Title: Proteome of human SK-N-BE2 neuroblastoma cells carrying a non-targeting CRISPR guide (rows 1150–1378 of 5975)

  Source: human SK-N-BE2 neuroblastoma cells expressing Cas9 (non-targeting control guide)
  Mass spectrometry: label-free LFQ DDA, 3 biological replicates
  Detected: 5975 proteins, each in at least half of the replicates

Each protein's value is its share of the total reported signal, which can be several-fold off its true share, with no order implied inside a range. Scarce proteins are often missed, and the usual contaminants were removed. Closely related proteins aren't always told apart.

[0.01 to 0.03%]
gene	protein_name
ABCF2	ATP-binding cassette sub-family F member 2
ACADM	Medium-chain specific acyl-CoA dehydrogenase, mitochondrial
ACBD3	Golgi resident protein GCP60
ACOX1	Peroxisomal acyl-coenzyme A oxidase 1
ACP1	Low molecular weight phosphotyrosine protein phosphatase
ACSL3	Fatty acid CoA ligase Acsl3
AIMP2	Aminoacyl tRNA synthase complex-interacting multifunctional protein 2
AKR1C3	Aldo-keto reductase family 1 member C3
ALDH2	Aldehyde dehydrogenase, mitochondrial
ALDOC	Fructose-bisphosphate aldolase C
AP2A2	AP-2 complex subunit alpha-2
AP3D1	AP-3 complex subunit delta-1
ARL3	ADP-ribosylation factor-like protein 3
ARL8A/ARL8B	ADP-ribosylation factor-like protein 8A
ASPH	Aspartyl/asparaginyl beta-hydroxylase
ATP1B3	Sodium/potassium-transporting ATPase subunit beta-3
ATP2B4	Plasma membrane calcium-transporting ATPase 4
ATP5F1D	ATP synthase F(1) complex subunit delta, mitochondrial
ATP5MG	ATP synthase F(0) complex subunit g, mitochondrial
ATXN10	Ataxin-10
BAG6	Large proline-rich protein BAG6
BCAP31	B-cell receptor-associated protein 31
BCCIP	BRCA2 and CDKN1A-interacting protein
BLMH	Bleomycin hydrolase
BOLA2	BolA-like protein 2
BPTF	Nucleosome-remodeling factor subunit BPTF
BRD4	Bromodomain-containing protein 4
BYSL	Bystin
C9orf78	Splicing factor C9orf78
CBFB	Core-binding factor subunit beta
CBS	Cystathionine beta-synthase
CDH2	Cadherin-2
CDK11B	Cyclin-dependent kinase 11B
CENPV	Centromere protein V
CHERP	Calcium homeostasis endoplasmic reticulum protein
CHTOP	Chromatin target of PRMT1 protein
CLASP1	CLIP-associating protein 1
CLINT1	Clathrin interactor 1
CMPK1	UMP-CMP kinase
CNP	2',3'-cyclic-nucleotide 3'-phosphodiesterase
CNPY2	Protein canopy homolog 2
COLGALT1	Procollagen galactosyltransferase 1
COPE	Coatomer subunit epsilon
COTL1	Coactosin-like protein
CPNE1	Copine-1
CRKL	Crk-like protein
CSTF2	Cleavage stimulation factor subunit 2
CSTF2T	Cleavage stimulation factor subunit 2 tau variant
CSTF3	Cleavage stimulation factor subunit 3
CTNNB1	Catenin beta-1
CUL1	Cullin-1
CUL3	Cullin-3
CYFIP1	Cytoplasmic FMR1-interacting protein 1
DAP3	Small ribosomal subunit protein mS29
DARS2	Aspartate--tRNA ligase, mitochondrial
DBI	Acyl-CoA-binding protein
DDX10	Probable ATP-dependent RNA helicase DDX10
DDX47	Probable ATP-dependent RNA helicase DDX47
DDX54	ATP-dependent RNA helicase DDX54
DHX30	ATP-dependent RNA helicase DHX30
DHX37	Probable ATP-dependent RNA helicase DHX37
DIAPH1	Protein diaphanous homolog 1
DNAJB1	DnaJ homolog subfamily B member 1
DNAJC9	DnaJ homolog subfamily C member 9
DPF2	Zinc finger protein ubi-d4
DPP3	Dipeptidyl peptidase 3
DRG1	Developmentally-regulated GTP-binding protein 1
DST	Dystonin
DYNC1LI2	Cytoplasmic dynein 1 light intermediate chain 2
ECH1	Delta(3,5)-Delta(2,4)-dienoyl-CoA isomerase, mitochondrial
EDF1	Endothelial differentiation-related factor 1
EEF1E1	Eukaryotic translation elongation factor 1 epsilon-1
EHD1	EH domain-containing protein 1
EIF1AX	Eukaryotic translation initiation factor 1A, X-chromosomal
EIF2AK2	Interferon-induced, double-stranded RNA-activated protein kinase
EIF3K	Eukaryotic translation initiation factor 3 subunit K
ELAC2	Zinc phosphodiesterase ELAC protein 2
EMC1	ER membrane protein complex subunit 1
EMD	Emerin
ERO1A	ERO1-like protein alpha
FN1	Fibronectin
GALNT2	Polypeptide N-acetylgalactosaminyltransferase 2
GAR1	H/ACA ribonucleoprotein complex subunit 1
GATAD2A	Transcriptional repressor p66-alpha
GBA1	Lysosomal acid glucosylceramidase
GIT1	ARF GTPase-activating protein GIT1
GNL2	Nucleolar GTP-binding protein 2
GNPDA1	Glucosamine-6-phosphate deaminase 1
GPD2	Glycerol-3-phosphate dehydrogenase, mitochondrial
GRB2	Growth factor receptor-bound protein 2
GTF3C2	General transcription factor 3C polypeptide 2
HAT1	Histone acetyltransferase type B catalytic subunit
HK2	Hexokinase-2
HNRNPH2	Heterogeneous nuclear ribonucleoprotein H2
HPCAL1/HPCA	Hippocalcin-like protein 1
HPDL	4-hydroxyphenylpyruvate dioxygenase-like protein
IDE	Insulin-degrading enzyme
IK	Protein Red
INTS10	Integrator complex subunit 10
INTS3	Integrator complex subunit 3
IQGAP2	Ras GTPase-activating-like protein IQGAP2
ITGAV	Integrin alpha-V
KIF11	Kinesin-like protein KIF11
KYAT3	Kynurenine--oxoglutarate transaminase 3
LGALS3BP	Galectin-3-binding protein
LMAN2	Vesicular integral-membrane protein VIP36
LRRFIP1	Leucine-rich repeat flightless-interacting protein 1
LSM2	U6 snRNA-associated Sm-like protein LSm2
LSM6	U6 snRNA-associated Sm-like protein LSm6
LYAR	Cell growth-regulating nucleolar protein
MANF	Mesencephalic astrocyte-derived neurotrophic factor
MAP1A	Microtubule-associated protein 1A
MCCC2	Methylcrotonoyl-CoA carboxylase beta chain, mitochondrial
ME2	NAD-dependent malic enzyme, mitochondrial
MIA3	Transport and Golgi organization protein 1 homolog
MRM1	rRNA methyltransferase 1, mitochondrial
MRPL37	Large ribosomal subunit protein mL37
MRPL9	Large ribosomal subunit protein bL9m
MTHFD1L	Monofunctional C1-tetrahydrofolate synthase, mitochondrial
MTPN	Myotrophin
MTX2	Metaxin-2
NAA10	N-alpha-acetyltransferase 10
NANS	N-acetylneuraminate-9-phosphate synthase
NCBP1	Nuclear cap-binding protein subunit 1
NDUFA9	NADH dehydrogenase [ubiquinone] 1 alpha subcomplex subunit 9, mitochondrial
NDUFV1	NADH dehydrogenase [ubiquinone] flavoprotein 1, mitochondrial
NOC3L	Nucleolar complex protein 3 homolog
NOL11	Nucleolar protein 11
NOL6	Nucleolar protein 6
NPLOC4	Nuclear protein localization protein 4 homolog
NUP107	Nuclear pore complex protein Nup107
NUP210	Nuclear pore membrane glycoprotein 210
NUP54	Nucleoporin p54
NUP62	Nuclear pore glycoprotein p62
NXF1	Nuclear RNA export factor 1
OPA1	Dynamin-like GTPase OPA1, mitochondrial
PAF1	RNA polymerase II-associated factor 1 homolog
PDAP1	28 kDa heat- and acid-stable phosphoprotein
PGAM5	Serine/threonine-protein phosphatase PGAM5, mitochondrial
PHYHIPL	Phytanoyl-CoA hydroxylase-interacting protein-like
PITRM1	Presequence protease, mitochondrial
PLCG1	1-phosphatidylinositol 4,5-bisphosphate phosphodiesterase gamma-1
PLRG1	Pleiotropic regulator 1
PLXNA1	Plexin-A1
POLR2E	DNA-directed RNA polymerases I, II, and III subunit RPABC1
PPP1R10	Serine/threonine-protein phosphatase 1 regulatory subunit 10
PPP1R14B	Protein phosphatase 1 regulatory subunit 14B
PPP2R5D	Serine/threonine-protein phosphatase 2A 56 kDa regulatory subunit delta isoform
PRKCA	Protein kinase C alpha type
PRXL2A	Peroxiredoxin-like 2A
PSMD14	26S proteasome non-ATPase regulatory subunit 14
PUS7	Pseudouridylate synthase 7 homolog
RAB14	Ras-related protein Rab-14
RAB3GAP2	Rab3 GTPase-activating protein non-catalytic subunit
RAD21	Double-strand-break repair protein rad21 homolog
RANBP3	Ran-binding protein 3
RBM15	RNA-binding protein 15
RFC5	Replication factor C subunit 5
RNPS1	RNA-binding protein with serine-rich domain 1
RPA3	Replication protein A 14 kDa subunit
RPF2	Ribosome production factor 2 homolog
RPL36AL	Ribosomal protein eL42-like
RPL7L1	Ribosomal protein uL30-like
RPS4Y1	Small ribosomal subunit protein eS4, Y isoform 1
RTTN	Rotatin
S100A10	Protein S100-A10
SAMM50	Sorting and assembly machinery component 50 homolog
SAP18	Histone deacetylase complex subunit SAP18
SCAMP3	Secretory carrier-associated membrane protein 3
SCCPDH	Saccharopine dehydrogenase-like oxidoreductase
SCRN1	Secernin-1
SEC13	Protein SEC13 homolog
SEC24C	Protein transport protein Sec24C
SEPTIN6	Septin-6
SF3B4	Splicing factor 3B subunit 4
SFXN1	Sideroflexin-1
SKIC8	Superkiller complex protein 8
SNRPB2	U2 small nuclear ribonucleoprotein B''
SNRPC	U1 small nuclear ribonucleoprotein C
SNRPE	Small nuclear ribonucleoprotein E
SPAG9	
SRI	Sorcin
SRRM1	Serine/arginine repetitive matrix protein 1
SRSF11	Serine/arginine-rich splicing factor 11
SSR1	Translocon-associated protein subunit alpha
SSR4	Translocon-associated protein subunit delta
SUGP2	SURP and G-patch domain-containing protein 2
SUMO1	Small ubiquitin-related modifier 1
SYMPK	Symplekin
SYNE2	Nesprin-2
TBCB	Tubulin-folding cofactor B
TBL3	Transducin beta-like protein 3
TERF2IP	Telomeric repeat-binding factor 2-interacting protein 1
TFG	Protein TFG
THOP1	Thimet oligopeptidase
TIMM50	Mitochondrial import inner membrane translocase subunit TIM50
TIPRL	TIP41-like protein
TJP2	Tight junction protein 2
TNKS1BP1	182 kDa tankyrase-1-binding protein
TPM2	Tropomyosin 2
TPX2	Targeting protein for Xklp2
TRA2A	Transformer-2 protein homolog alpha
TRRAP	Transformation/transcription domain associated protein
TSFM	Elongation factor Ts, mitochondrial
TSN	Translin
TSR1	Pre-rRNA-processing protein TSR1 homolog
TWF1	Twinfilin-1
TXNDC17	Thioredoxin domain-containing protein 17
TXNL1	Thioredoxin-like protein 1
UBA6	Ubiquitin-like modifier-activating enzyme 6
UBE2O	(E3-independent) E2 ubiquitin-conjugating enzyme
UBE2T	Ubiquitin-conjugating enzyme E2 T
UBFD1	Ubiquitin domain-containing protein UBFD1
UBXN1	UBX domain-containing protein 1
UTP14A	U3 small nucleolar RNA-associated protein 14 homolog A
UTP15	U3 small nucleolar RNA-associated protein 15 homolog
UTP18	U3 small nucleolar RNA-associated protein 18 homolog
UTP4	U3 small nucleolar RNA-associated protein 4 homolog
VGF	Neurosecretory protein VGF
VPS29	Vacuolar protein sorting-associated protein 29
WDHD1	WD repeat and HMG-box DNA-binding protein 1
WDR18	WD repeat-containing protein 18
WDR36	WD repeat-containing protein 36
WDR5	WD repeat-containing protein 5
XAB2	Pre-mRNA-splicing factor SYF1
XPO7	Exportin-7
ZC3H14	Zinc finger CCCH domain-containing protein 14
ZC3H4	Zinc finger CCCH domain-containing protein 4
ZMYM2	Zinc finger MYM-type protein 2